== TACSTD2 (Tumor-associated calcium signal transducer 2), Homo sapiens (entries 1 to 176 of 353) ==

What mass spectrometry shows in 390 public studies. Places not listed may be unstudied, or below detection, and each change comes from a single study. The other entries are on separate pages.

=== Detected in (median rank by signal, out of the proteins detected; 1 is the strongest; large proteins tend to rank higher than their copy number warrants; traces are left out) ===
bronchial epithelial cells (Homo sapiens with Severe acute respiratory syndrome coronavirus 2); no. 130 of 5400 (1 study)
bronchial epithelial cells (Homo sapiens with Severe acute respiratory syndrome-related coronavirus); no. 140 of 5400 (1 study)
PEO1 cells; no. 180 of 6300 (1 study)
bronchial epithelial cells; no. 150 of 4600 (2 studies, 150 to 160)
esophageal epithelium; no. 120 of 2500 (1 study)
NCI-H292 cells; no. 140 of 2000 (1 study)
limbal epithelial stem cells; no. 200 of 4100 (1 study)
skin organoid epidermis; no. 300 of 7100 (1 study)
EBC-1 cells; no. 300 of 5000 (2 studies, 240 to 360)
H292 cells; no. 190 of 1700 (1 study)
urothelial cells; no. 410 of 7500 (1 study)
urothelial cells (Homo sapiens with BK polyomavirus); no. 420 of 7500 (1 study)
ocular surface; no. 190 of 1600 (1 study)
epidermis; no. 210 of 1900 (5 studies, 90 to 610)
epidermal keratinocytes; no. 270 of 2900 (3 studies, 170 to 820)
endometrial organoids; no. 170 of 1100 (1 study)
placenta barrier model; no. 440 of 7000 (1 study)
VM-Cub-1 cells; no. 270 of 2400 (1 study)
lung airway cells; no. 240 of 1500 (1 study)
CaOV3 cells; no. 440 of 5000 (1 study)
ABC-1 cells; no. 360 of 3300 (1 study)
HPAC cells; no. 310 of 2400 (3 studies, 260 to 2100)
Capan-2 cells; no. 340 of 2400 (3 studies, 200 to 610)
maternal-fetal contact region; no. 250 of 1200 (1 study)
HaCaT cells; no. 350 of 2300 (10 studies, middle half 180 to 560)
endometrium; no. 480 of 4000 (1 study)
esophagus; no. 410 of 2800 (6 studies, 180 to 990)
nasal epithelium ALI culture (Homo sapiens with Severe acute respiratory syndrome coronavirus 2); no. 530 of 4300 (1 study)
bile duct; no. 550 of 4600 (1 study)
pancreatic ductal adenocarcinoma cells; no. 320 of 1400 (1 study)
embryo; no. 290 of 1200 (1 study)
OECM-1 cells; no. 700 of 6700 (1 study)
nasal epithelium ALI culture; no. 570 of 4300 (1 study)
oral squamous cell carcinoma; no. 590 of 4600 (1 study)
Calu-3 cells; no. 780 of 7400 (2 studies, 740 to 810)
gingiva; no. 340 of 1400 (1 study)
PL45 cells; no. 460 of 2500 (1 study)
alveolar type 2 epithelial cells; no. 490 of 2600 (1 study)
KYSE-270 cells; no. 880 of 8300 (1 study)
amnion; no. 450 of 2100 (1 study)
RMG-1 cells; no. 500 of 2500 (1 study)
A431 cells; no. 790 of 6200 (4 studies, 290 to 1000)
RT-112 cells; no. 520 of 2600 (1 study)
buccal epithelial cells; no. 220 of 440 (1 study)
EGI-1 cells; no. 820 of 5800 (1 study)
small airway; no. 560 of 2600 (1 study)
JSQ-3 cells; no. 630 of 3300 (1 study)
HPAF-II cells; no. 570 of 2700 (3 studies, 460 to 580)
low-grade serous ovarian carcinoma cell lines; no. 820 of 5500 (1 study)
HaCaT cells (Homo sapiens with Human alphaherpesvirus 1); no. 850 of 5800 (1 study)
HCC1937 cells; no. 720 of 4100 (1 study)
H441 cells; no. 980 of 7600 (3 studies, 640 to 1100)
pancreatic duct-like organoids; no. 740 of 4200 (1 study)
honeycomb cyst airway; no. 680 of 3500 (1 study)
SCC61 cells; no. 660 of 3300 (1 study)
Calu-3 cells (Homo sapiens with Severe acute respiratory syndrome coronavirus 2); no. 990 of 7400 (4 studies, 840 to 3700)
epithelium overlying fibroblastic foci; no. 580 of 2500 (1 study)
oral squamous cell carcinoma tissue; no. 480 of 1700 (1 study)
epidermis of skin equivalent; no. 720 of 3700 (1 study)
N/TERT-1 keratinocytes; no. 1000 of 6900 (1 study)
SQ20B cells; no. 690 of 3200 (1 study)
thyroid; no. 540 of 1900 (1 study)
HGEK-16 gingival keratinocytes (Homo sapiens with Aggregatibacter actinomycetemcomitans); no. 710 of 3300 (1 study)
air-liquid interface bronchial epithelial cultures (Homo sapiens with Rhinovirus C); no. 540 of 1900 (1 study)
head and neck squamous cell carcinoma tumor; no. 1200 of 9200 (1 study)
HPDE cells; no. 680 of 2500 (1 study)
BPH1 cells; no. 540 of 1600 (1 study)
tear fluid and conjunctival cells; no. 460 of 1100 (1 study)
metastatic pancreatic ductal adenocarcinoma tumor; no. 1200 of 7000 (1 study)
urinary bladder; no. 780 of 3100 (2 studies, 450 to 1100)
lymph node; no. 630 of 2000 (1 study)
HGEK-16 gingival keratinocytes (Homo sapiens with Aggregatibacter aphrophilus); no. 810 of 3300 (1 study)
luminal progenitor cells; no. 1100 of 5800 (1 study)
SW480 cells; no. 1300 of 7700 (4 studies, 800 to 4200)
SU.86.86 cells; no. 1300 of 7900 (1 study)
HGEK-16 gingival keratinocytes (Homo sapiens with Aggregatibacter aphrophilus with Aggregatibacter actinomycetemcomitans); no. 840 of 3300 (1 study)
HGEK-16 gingival keratinocytes; no. 830 of 3100 (1 study)
keratinocytes; no. 940 of 4000 (5 studies, 150 to 1500)
pancreatic cancer cell lines; no. 890 of 3500 (1 study)
OE33 cells; no. 1000 of 4600 (2 studies)
prostate; no. 780 of 2500 (3 studies, 370 to 1100)
BeWo b30 cells; no. 1000 of 4000 (1 study)
placental villi (Homo sapiens with Zika virus); no. 900 of 3200 (1 study)
T47D cells; no. 1100 of 4700 (6 studies, 540 to 3200)
BT-20 cells; no. 1300 of 6000 (2 studies, 930 to 1600)
skin; no. 900 of 2900 (13 studies, middle half 660 to 1200)
gastric cancer cell lines; no. 1500 of 7500 (1 study)
BxPC-3 cells; no. 970 of 3300 (3 studies, 200 to 980)
pancreatic ductal adenocarcinoma xenograft (Homo sapiens with Mus musculus); no. 900 of 2800 (1 study)
exocrine pancreas; no. 1300 of 5800 (2 studies, 1100 to 1500)
MDA-MB-468 cells; no. 1300 of 5600 (5 studies, 560 to 3200)
urothelial tumoroids; no. 1100 of 3800 (1 study)
saliva; no. 530 of 970 (4 studies, 360 to 670)
CFPAC-1 cells; no. 800 of 2200 (2 studies, 740 to 870)
ovarian tumor; no. 1500 of 7300 (3 studies, 770 to 2200)
DU145 cells; no. 1400 of 6200 (2 studies, 1100 to 1800)
tear fluid; no. 930 of 2700 (6 studies, 460 to 1700)
prostate cancer organoids; no. 1500 of 7100 (1 study)
RERF-LC-KJ cells; no. 1000 of 3300 (1 study)
placental villi; no. 1000 of 3200 (1 study)
pancreatic islets; no. 1200 of 4700 (3 studies, 760 to 3200)
SNU-C5 cells (Homo sapiens with Escherichia coli); no. 1700 of 9100 (1 study)
olfactory mucosa; no. 1100 of 3300 (1 study)
organotypic epidermis; no. 1500 of 6700 (1 study)
SK-OV-3 cells; no. 1200 of 3900 (5 studies, 1000 to 3200)
urothelial tumor cells; no. 1100 of 3700 (1 study)
MCF-7 cells; no. 1300 of 4600 (31 studies, middle half 870 to 2000)
tonsil; no. 1100 of 3600 (2 studies, 900 to 1400)
SNU-C5 cells; no. 1800 of 8000 (1 study)
bronchoalveolar lavage fluid; no. 870 of 1900 (2 studies, 540 to 1200)
jejunal enteroids; no. 1600 of 6700 (1 study)
BEAS-2B cells; no. 1500 of 5200 (2 studies, 1300 to 1600)
tumor; no. 1600 of 6200 (1 study)
mammary xenograft tumor (Homo sapiens with Mus musculus); no. 1800 of 8300 (1 study)
breast tumor; no. 1200 of 3200 (7 studies, 390 to 1900)
enteroids; no. 1600 of 6300 (1 study)
sputum; no. 900 of 1900 (2 studies, 730 to 1100)
breast cell lines; no. 990 of 2300 (1 study)
pancreas; no. 1600 of 6200 (3 studies, 800 to 3100)
MDA-MB-415 cells; no. 1300 of 4000 (1 study)
trophoblast stem cells; no. 1500 of 5200 (2 studies, 840 to 2200)
amniotic fluid cells; no. 990 of 2200 (2 studies, 910 to 1100)
HBEC3-KT cells; no. 1400 of 4600 (1 study)
pancreatic tumor epithelium; no. 1200 of 3200 (1 study)
lung; no. 1200 of 3400 (9 studies, middle half 1200 to 1500)
intestinal epithelial cell monolayers; no. 1600 of 5500 (1 study)
gingival crevicular fluid (Homo sapiens with microbial community); no. 1100 of 2500 (1 study)
saliva (microbial community with Homo sapiens); no. 740 of 1100 (1 study)
lung adenocarcinoma cells; no. 1900 of 7100 (2 studies, 1600 to 2100)
H1975 cells; no. 1200 of 3000 (1 study)
nasal mucosa; no. 1400 of 4000 (1 study)
pancreatic stellate cells; no. 1500 of 4200 (1 study)
melanoma tumor; no. 1200 of 2700 (1 study)
MCF7 and T47D cells; no. 2100 of 7400 (1 study)
proximal tubular epithelial cells; no. 1900 of 6400 (1 study)
MCF10A cells; no. 1700 of 4900 (8 studies, middle half 580 to 2100)
dental plaque (microbial community with Homo sapiens); no. 1200 of 2500 (1 study)
Ishikawa cells; no. 1800 of 5400 (2 studies, 640 to 3000)
AGS cells; no. 1800 of 5300 (3 studies, 1500 to 4900)
pancreatic tumor; no. 1800 of 5100 (4 studies, 1300 to 3100)
stratum corneum; no. 1500 of 3500 (1 study)
MCF7-TR cells; no. 1400 of 3100 (1 study)
OVCAR-3 cells; no. 2200 of 7300 (3 studies, 1300 to 3600)
lung tumor; no. 1700 of 4700 (5 studies, 1300 to 1900)
lung alveoli; no. 1000 of 1700 (1 study)
craniopharyngioma; no. 1600 of 3600 (1 study)
dermis; no. 1300 of 2500 (2 studies, 870 to 1700)
CuFi-5 cells; no. 1600 of 3700 (1 study)
urine; no. 1200 of 2000 (7 studies, 520 to 1500)
Caco-2 cells (Homo sapiens with Severe acute respiratory syndrome coronavirus 2); no. 2300 of 7400 (1 study)
N/TERT keratinocytes; no. 1900 of 4700 (1 study)
Panc 10.05 cells; no. 2000 of 5500 (1 study)
MFM223 and MDA-MB-231 cells; no. 2300 of 6900 (1 study)
thyroid gland; no. 1800 of 4100 (2 studies, 1700 to 1900)
OE19 cells; no. 1600 of 3200 (1 study)
melanoma; no. 2200 of 6100 (2 studies, 1400 to 3100)
kidney cortex; no. 2000 of 4600 (2 studies, 1700 to 2400)
ovarian carcinoma; no. 2000 of 4400 (1 study)
pancreatic stroma; no. 2200 of 5300 (1 study)
SCaBER cells; no. 2300 of 5400 (1 study)
bladder cancer cell lines; no. 2200 of 4900 (1 study)
HSC-6 cells; no. 1800 of 3200 (1 study)
patient-derived tumoroids; no. 2600 of 6600 (1 study)
T24 cells; no. 2800 of 7700 (2 studies, 2700 to 2900)
HCT116 cells; no. 2600 of 6700 (8 studies, middle half 2100 to 3200)
DLD-1 cells; no. 2300 of 5200 (6 studies, 790 to 3000)
kidney; no. 1900 of 3600 (4 studies, 1300 to 2500)
embryoid bodies; no. 3100 of 8900 (1 study)
MDA-MB-231 cells; no. 2200 of 4700 (18 studies, middle half 1700 to 3000)
breast; no. 2100 of 4200 (4 studies, 1100 to 3100)
exocrine pancreas parenchyma; no. 1600 of 2500 (1 study)
intracellular in epithelial cells (Pseudomonas aeruginosa with Homo sapiens); no. 2200 of 4200 (1 study)
Hs 766T cells; no. 1700 of 2700 (1 study)
internal thoracic artery endothelial cells; no. 1900 of 3000 (1 study)
cultured breast cell line; no. 2800 of 6900 (1 study)
SCC13 cells; no. 2200 of 4400 (1 study)